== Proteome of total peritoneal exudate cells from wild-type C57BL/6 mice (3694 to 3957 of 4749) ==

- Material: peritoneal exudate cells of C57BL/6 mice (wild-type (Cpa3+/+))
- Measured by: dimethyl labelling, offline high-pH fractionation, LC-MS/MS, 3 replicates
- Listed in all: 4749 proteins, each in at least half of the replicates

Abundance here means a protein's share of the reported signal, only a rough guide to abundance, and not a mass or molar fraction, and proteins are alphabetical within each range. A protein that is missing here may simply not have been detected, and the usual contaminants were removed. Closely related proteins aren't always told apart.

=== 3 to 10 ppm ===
ATP-binding cassette sub-family F member 3 (Abcf3) [Q8K268]; sn-1-specific diacylglycerol lipase ABHD11 (Abhd11) [Q8K4F5]; Acyl-CoA-binding domain-containing protein 5 (Acbd5) [Q5XG73]; Adhesion G protein-coupled receptor E4 (Adgre4) [Q91ZE5]; Glycogen debranching enzyme (Agl) [F8VPN4]; Protein argonaute-1 (Ago1/Ago3/Ago4) [Q8CJG1]; RAC-alpha serine/threonine-protein kinase (Akt1) [P31750]; Alpha-aminoadipic semialdehyde dehydrogenase (Aldh7a1) [Q9DBF1]; Alpha-1,3/1,6-mannosyltransferase ALG2 (Alg2) [Q9DBE8]; Ankyrin repeat domain-containing protein 27 (Ankrd27) [Q3UMR0]; AP-3 complex subunit sigma-2 (Ap3s2) [Q8BSZ2]; ADP-ribosylation factor-like protein 2 (Arl2) [Q9D0J4]; Cysteine protease ATG4B (Atg4b) [Q8BGE6]; BAG family molecular chaperone regulator 3 (Bag3) [Q9JLV1]; BRCA2 and CDKN1A-interacting protein (Bccip) [Q9CWI3]; 2-oxoisovalerate dehydrogenase subunit beta, mitochondrial (Bckdhb) [Q6P3A8]; Bridging integrator 3 (Bin3) [Q9JI08]; Biogenesis of lysosome-related organelles complex 1 subunit 3 (Bloc1s3) [Q5U5M8]; BLOC-1-related complex subunit 7 (Borcs7) [Q9CRC6]; Bromodomain-containing protein 3 (Brd3) [Q8K2F0]; Bromodomain-containing protein 9 (Brd9) [Q3UQU0]; BUD13 homolog (Bud13) [Q8R149]; 18S rRNA (guanine-N(7))-methyltransferase (Bud23) [Q9CY21]; Calcium-binding protein 39-like (Cab39l) [Q9DB16].
Splicing factor Cactin (Cactin) [Q9CS00]; Cell adhesion molecule 1 (Cadm1) [Q8R5M8]; Protein CASC3 (Casc3) [Q8K3W3]; Carbonyl reductase [NADPH] 3 (Cbr3) [Q8K354]; Coiled-coil domain-containing protein 134 (Ccdc134) [Q8C7V8]; Coiled-coil domain-containing protein 43 (Ccdc43) [Q9CR29]; Coiled-coil domain-containing protein 69 (Ccdc69) [Q3TCJ8]; C-C chemokine receptor type 1 (Ccr1) [P51675]; Natural killer cell receptor 2B4 (Cd244) [Q07763]; Hematopoietic progenitor cell antigen CD34 (Cd34) [Q64314]; Cyclin-dependent kinase 12 (Cdk12) [Q14AX6]; Cyclin-dependent kinase 4 (Cdk4) [P30285]; Centrin-3 (Cetn3) [O35648]; Chromosome alignment-maintaining phosphoprotein 1 (Champ1) [Q8K327]; Small ribosomal subunit protein mS37 (Chchd1) [Q9CQA6]; Chromodomain-helicase-DNA-binding protein 8 (Chd8) [Q09XV5]; Choline/ethanolamine kinase (Chkb) [O55229]; Cytosolic iron-sulfur assembly component 2B (Ciao2b) [Q9D187]; Consortin (Cnst) [Q8CBC4]; Conserved oligomeric Golgi complex subunit 1 (Cog1) [Q9Z160]; Conserved oligomeric Golgi complex subunit 6 (Cog6) [Q8R3I3]; Carboxypeptidase Q (Cpq) [Q9WVJ3]; Protein cereblon (Crbn) [Q8C7D2]; Peroxisomal carnitine O-octanoyltransferase (Crot) [Q9DC50].
Di-N-acetylchitobiase (Ctbs) [Q8R242]; CXXC-type zinc finger protein 1 (Cxxc1) [Q9CWW7]; Death-associated protein kinase 1 (Dapk1) [Q80YE7]; Dual adapter for phosphotyrosine and 3-phosphotyrosine and 3-phosphoinositide (Dapp1) [Q9QXT1]; Death domain-associated protein 6 (Daxx) [O35613]; Probable ATP-dependent RNA helicase DDX52 (Ddx52) [Q8K301]; DNA fragmentation factor subunit beta (Dffb) [O54788]; DmX-like protein 1 (Dmxl1) [Q6PNC0]; DnaJ homolog subfamily C member 25 (Dnajc25) [A2ALW5]; Dipeptidyl peptidase 8 (Dpp8) [Q80YA7]; Enhancer of mRNA-decapping protein 3 (Edc3) [Q8K2D3]; Histone-lysine N-methyltransferase EHMT2 (Ehmt2) [Q9Z148]; Eukaryotic translation initiation factor 4E transporter (Eif4enif1) [Q9EST3]; Embigin (Emb) [P21995]; Endonuclease domain-containing 1 protein (Endod1) [Q8C522]; Ephrin type-A receptor 2 (Epha2) [Q03145]; Ethanolamine kinase 1 (Etnk1) [Q9D4V0]; Exocyst complex component 6B (Exoc6b) [A6H5Z3]; Nuclease EXOG, mitochondrial (Exog) [Q8C163]; Exosome complex component RRP41 (Exosc4) [Q921I9]; Fatty acid-binding protein, heart (Fabp3) [P11404]; FAS-associated factor 1 (Faf1) [P54731]; Fumarylacetoacetase (Fah) [P35505]; Protein FAM91A1 (Fam91a1) [Q3UVG3].
Protein FAM98A (Fam98a) [Q3TJZ6]; F-box only protein 38 (Fbxo38) [Q8BMI0]; Peptidyl-prolyl cis-trans isomerase FKBP11 (Fkbp11) [Q9D1M7]; Filamin-C (Flnc) [Q8VHX6]; Protein furry homolog (Fry) [E9Q8I9]; Alpha-(1,6)-fucosyltransferase (Fut8) [Q9WTS2]; Galactose mutarotase (Galm) [Q8K157]; GTPase-activating Rap/Ran-GAP domain-like protein 3 (Garnl3) [Q3V0G7]; Glutamyl-tRNA(Gln) amidotransferase subunit B, mitochondrial (Gatb) [Q99JT1]; Golgi to ER traffic protein 4 homolog (Get4) [Q9D1H7]; Geranylgeranyl pyrophosphate synthase (Ggps1) [Q9WTN0]; ARF GTPase-activating protein GIT1 (Git1) [Q68FF6]; Glycerol kinase (Gk) [Q64516]; Nucleolar GTP-binding protein 2 (Gnl2) [Q99LH1]; Golgi-associated PDZ and coiled-coil motif-containing protein (Gopc) [Q8BH60]; Glycogen synthase kinase-3 alpha (Gsk3a) [Q2NL51]; Glutathione S-transferase theta-2 (Gstt2) [Q61133]; Glutathione S-transferase theta-3 (Gstt3) [Q99L20]; H-2 class I histocompatibility antigen, Q7 alpha chain (H2-Q7/H2-Q9) [P14429]; Holocytochrome c-type synthase (Hccs) [P53702]; Histidine decarboxylase (Hdc) [P23738]; E3 ubiquitin-protein ligase HECTD3 (Hectd3) [Q3U487]; 3'-5' exoribonuclease HELZ2 (Helz2) [E9QAM5]; Heat shock factor-binding protein 1 (Hsbp1) [Q9CQZ1].
Heat shock factor protein 1 (Hsf1) [P38532]; Heat shock 70 kDa protein 13 (Hspa13) [Q8BM72]; Basement membrane-specific heparan sulfate proteoglycan core protein (Hspg2) [Q05793]; Hyccin (Hycc1) [Q6P9N1]; 2-hydroxyacyl-CoA lyase 2 (Ilvbl) [Q8BU33]; Phosphatidylinositide phosphatase SAC2 (Inpp5f) [Q8CDA1]; Integrator complex subunit 3 (Ints3) [Q7TPD0]; Integrator complex subunit 7 (Ints7) [Q7TQK1]; Interleukin-1 receptor-associated kinase 3 (Irak3) [Q8K4B2]; Interferon regulatory factor 8 (Irf8) [P23611]; E3 ubiquitin-protein ligase Jade-2 (Jade2) [Q6ZQF7]; Transcription factor JunD (Jund) [P15066]; Importin subunit alpha-7 (Kpna6) [O35345]; GTPase KRas (Kras) [P32883]; Ribosomal biogenesis protein LAS1L (Las1l) [A2BE28]; Leukocyte receptor cluster member 8 homolog (Leng8) [Q8CBY3]; Endoplasmic reticulum junction formation protein lunapark (Lnpk) [Q7TQ95]; Acyl-CoA:lysophosphatidylglycerol acyltransferase 1 (Lpgat1) [Q91YX5]; Leucine-rich melanocyte differentiation-associated protein (Lrmda) [Q9D9B4]; Protein LSM12 (Lsm12) [Q9D0R8]; Protein MAK16 homolog (Mak16) [Q8BGS0]; Alpha-mannosidase 2C1 (Man2c1) [Q91W89]; Dual specificity mitogen-activated protein kinase kinase 6 (Map2k6) [P70236]; Midasin (Mdn1) [J3QMC5].
Mediator of RNA polymerase II transcription subunit 29 (Med29) [Q9DB91]; N(6)-adenosine-methyltransferase non-catalytic subunit METTL14 (Mettl14) [Q3UIK4]; Mitofusin-2 (Mfn2) [Q80U63]; Alpha-1,6-mannosyl-glycoprotein 2-beta-N-acetylglucosaminyltransferase (Mgat2) [Q921V5]; Malonyl-CoA decarboxylase, mitochondrial (Mlycd) [Q99J39]; MMS19 nucleotide excision repair protein homolog (Mms19) [Q9D071]; Multiple myeloma tumor-associated protein 2 homolog (Mmtag2) [Q99LX5]; U3 small nucleolar ribonucleoprotein protein MPP10 (Mphosph10) [Q810V0]; M-phase phosphoprotein 8 (Mphosph8) [Q3TYA6]; Mannose-6-phosphate isomerase (Mpi) [Q924M7]; Large ribosomal subunit protein uL15m (Mrpl15) [Q9CPR5]; Large ribosomal subunit protein mL39 (Mrpl39) [Q9JKF7]; Large ribosomal subunit protein mL40 (Mrpl40) [Q9Z2Q5]; Large ribosomal subunit protein mL45 (Mrpl45) [Q9D0Q7]; Large ribosomal subunit protein mL46 (Mrpl46) [Q9EQI8]; Small ribosomal subunit protein uS10m (Mrps10) [Q80ZK0]; Small ribosomal subunit protein mS40 (Mrps18b) [Q99N84]; Small ribosomal subunit protein mS35 (Mrps35) [Q8BJZ4]; Small ribosomal subunit protein uS5m (Mrps5) [Q99N87]; Mitochondrial carrier homolog 1 (Mtch1) [Q791T5]; Mitochondrial fission regulator 1-like (Mtfr1l) [Q9CWE0]; Myotubularin-related protein 9 (Mtmr9) [Q9Z2D0]; Mucin-13 (Muc13) [P19467]; Myeloid-associated differentiation marker (Myadm) [O35682].
E3 ubiquitin-protein ligase MYCBP2 (Mycbp2) [Q7TPH6]; Myelin expression factor 2 (Myef2) [Q8C854]; Myomesin-1 (Myom1) [Q62234]; Neurochondrin (Ncdn) [Q9Z0E0]; Protein NDRG1 (Ndrg1) [Q62433]; Bifunctional heparan sulfate N-deacetylase/N-sulfotransferase 2 (Ndst2) [P52850]; NFAT activation molecule 1 (Nfam1) [Q8R4V1]; Nuclear factor of activated T-cells, cytoplasmic 2 (Nfatc2) [Q60591]; Nuclear factor related to kappa-B-binding protein (Nfrkb) [Q6PIJ4]; Nucleoside diphosphate kinase, mitochondrial (Nme4) [Q9WV84]; Nucleolar protein 12 (Nol12) [Q8BG17]; 5'-nucleotidase domain-containing protein 1 (Nt5dc1) [Q8C5P5]; Mitochondrial coenzyme A diphosphatase NUDT8 (Nudt8) [Q9CR24]; Protein odr-4 homolog (Odr4) [Q4PJX1]; ORM1-like protein 3 (Ormdl3) [Q9CPZ6]; Mitochondrial inner membrane protein OXA1L (Oxa1l) [Q8BGA9]; Protein mono-ADP-ribosyltransferase PARP14 (Parp14) [Q2EMV9]; PAX3- and PAX7-binding protein 1 (Paxbp1) [P58501]; [Pyruvate dehydrogenase (acetyl-transferring)] kinase isozyme 1, mitochondrial (Pdk1) [Q8BFP9]; Peflin (Pef1) [Q8BFY6]; PHD finger protein 23 (Phf23) [Q8BSN5]; PITH domain-containing protein 1 (Pithd1) [Q8BWR2]; 1-phosphatidylinositol 4,5-bisphosphate phosphodiesterase delta-1 (Plcd1) [Q8R3B1]; Polymerase delta-interacting protein 2 (Poldip2) [Q91VA6].
DNA-directed RNA polymerase I subunit RPA34 (Polr1g) [Q76KJ5]; Protein phosphatase inhibitor 2 (Ppp1r2) [Q9DCL8]; Bone marrow proteoglycan (Prg2) [Q61878]; Presenilin-1 (Psen1/Psen2) [P49769]; Proline-serine-threonine phosphatase-interacting protein 1 (Pstpip1) [P97814]; Focal adhesion kinase 1 (Ptk2) [P34152]; Receptor-type tyrosine-protein phosphatase alpha (Ptpra) [P18052]; Receptor-type tyrosine-protein phosphatase epsilon (Ptpre) [P49446]; UPF0235 protein C15orf40 homolog (Q9CRC3); Transcriptional regulator QRICH1 (Qrich1) [Q3UA37]; Queuine tRNA-ribosyltransferase catalytic subunit 1 (Qtrt1) [Q9JMA2]; Ras-related protein Rab-2B (Rab2b) [P59279]; Prenylated Rab acceptor protein 1 (Rabac1) [Q9Z0S9]; Ral GTPase-activating protein subunit beta (Ralgapb) [Q8BQZ4]; RNA guanine-N7 methyltransferase activating subunit (Ramac) [Q9CQY2]; Probable arginine--tRNA ligase, mitochondrial (Rars2) [Q3U186]; Probable RNA-binding protein 19 (Rbm19) [Q8R3C6]; RNA exonuclease 4 (Rexo4) [Q6PAQ4]; Replication factor C subunit 3 (Rfc3) [Q8R323]; Rho-related GTP-binding protein RhoF (Rhof) [Q8BYP3]; Mitochondrial Rho GTPase 2 (Rhot2) [Q8JZN7]; RILP-like protein 2 (Rilpl2) [Q99LE1]; Ribosomal oxygenase 1 (Riox1) [Q9JJF3]; Ring finger protein 113A2 (Rnf113a2) [Q14B01].
RING finger protein 214 (Rnf214) [Q8BFU3]; Ras-responsive element-binding protein 1 (Rreb1) [Q3UH06]; Ribosomal RNA processing protein 1 homolog A (Rrp1) [P56183]; Serine/Arginine-related protein 53 (Rsrc1) [Q9DBU6]; Arginine/serine-rich protein 1 (Rsrp1) [Q3UC65]; Protein S100-A1 (S100a1) [P56565]; Sterile alpha motif domain-containing protein 9-like (Samd9l) [Q69Z37]; SAP30-binding protein (Sap30bp) [Q02614]; Serine--tRNA ligase, mitochondrial (Sars2) [Q9JJL8]; SR-related and CTD-associated factor 8 (Scaf8) [Q6DID3]; Secernin-2 (Scrn2) [Q8VCA8]; SEC24 homolog D, COPII coat complex component (Sec24d) [Q6NXL1]; Nucleoporin SEH1 (Seh1l) [Q8R2U0]; Thioredoxin reductase-like selenoprotein T (Selenot) [P62342]; Serpin H1 (Serpinh1) [P19324]; SH3 domain-binding glutamic acid-rich-like protein 2 (Sh3bgrl2) [Q8BG73]; Sharpin (Sharpin) [Q91WA6]; SID1 transmembrane family member 2 (Sidt2) [Q8CIF6]; Sialic acid-binding Ig-like lectin 10 (Siglec10) [Q80ZE3]; Nucleotide exchange factor SIL1 (Sil1) [Q9EPK6]; Superkiller complex protein 2 (Skic2) [Q6NZR5]; Monocarboxylate transporter 4 (Slc16a3) [P57787]; Mitochondrial glutamate carrier 1 (Slc25a22) [Q9D6M3]; Large neutral amino acids transporter small subunit 1 (Slc7a5) [Q9Z127].
Ribosome biogenesis protein SLX9 homolog (Slx9) [P58468]; Serine/threonine-protein kinase SMG1 (Smg1) [Q8BKX6]; Sphingomyelin phosphodiesterase 4 (Smpd4) [Q6ZPR5]; Sorting nexin-18 (Snx18) [Q91ZR2]; VPS10 domain-containing receptor SorCS2 (Sorcs2) [Q9EPR5]; Sortilin-related receptor (Sorl1) [O88307]; Transcription factor Sp3 (Sp3) [O70494]; Cytospin-B (Specc1) [Q5SXY1]; Spindlin-1 (Spin1) [Q61142]; Serum response factor-binding protein 1 (Srfbp1) [Q9CZ91]; Beta-galactoside alpha-2,6-sialyltransferase 1 (St6gal1) [Q64685]; Cohesin subunit SA-1 (Stag1) [Q9D3E6]; Stromal interaction molecule 2 (Stim2) [P83093]; CST complex subunit STN1 (Stn1) [Q8K2X3]; Inactive C-alpha-formylglycine-generating enzyme 2 (Sumf2) [Q8BPG6]; Polycomb protein Suz12 (Suz12) [Q80U70]; Synaptotagmin-like protein 3 (Sytl3) [Q99N48]; Phosphatidate cytidylyltransferase, mitochondrial (Tamm41) [Q3TUH1]; Threonine--tRNA ligase, mitochondrial (Tars2) [Q3UQ84]; Tectonin beta-propeller repeat-containing protein 1 (Tecpr1) [Q80VP0]; Telomeric repeat-binding factor 2-interacting protein 1 (Terf2ip) [Q91VL8]; Transforming growth factor beta-2 proprotein (Tgfb2) [P27090]; Protein THEM6 (Them6) [Q80ZW2]; THO complex subunit 7 homolog (Thoc7) [Q7TMY4].
Transmembrane protein 201 (Tmem201) [A2A8U2]; Transmembrane protein with metallophosphoesterase domain (Tmppe) [D3Z286]; Torsin-3A (Tor3a) [Q9ER38]; Thiamine pyrophosphokinase 1 (Tpk1) [Q9R0M5]; Trafficking protein particle complex subunit 10 (Trappc10) [Q3TLI0]; tRNA (adenine(58)-N(1))-methyltransferase non-catalytic subunit TRM6 (Trmt6) [Q8CE96]; Tetraspanin-13 (Tspan13) [Q9D8C2]; Ubiquitin-like protein 3 (Ubl3) [Q9Z2M6]; Protein unc-119 homolog B (Unc119b) [Q8C4B4]; Protein unc-45 homolog A (Unc45a) [Q99KD5]; Valine--tRNA ligase, mitochondrial (Vars2) [Q3U2A8]; Spermatogenesis-defective protein 39 homolog (Vipas39) [Q8BGQ1]; Vacuolar protein sorting-associated protein 4A (Vps4a) [Q8VEJ9]; Tryptophan--tRNA ligase, mitochondrial (Wars2) [Q9CYK1]; WD repeat and FYVE domain-containing protein 3 (Wdfy3) [Q6VNB8]; WD repeat-containing protein 70 (Wdr70) [Q3TWF6]; Methylosome protein WDR77 (Wdr77) [Q99J09]; DNA repair protein complementing XP-C cells homolog (Xpc) [P51612]; YEATS domain-containing protein 4 (Yeats4) [Q9CR11]; Zinc finger, C3H1-type containing (Zfc3h1) [B2RT41]; Zinc finger MYM-type protein 2 (Zmym2) [Q9CU65]; Zinc finger MYND domain-containing protein 11 (Zmynd11) [Q8R5C8]; Zinc finger protein 148 (Znf148) [Q61624]; Zinc finger protein 276 (Znf276) [Q8CE64].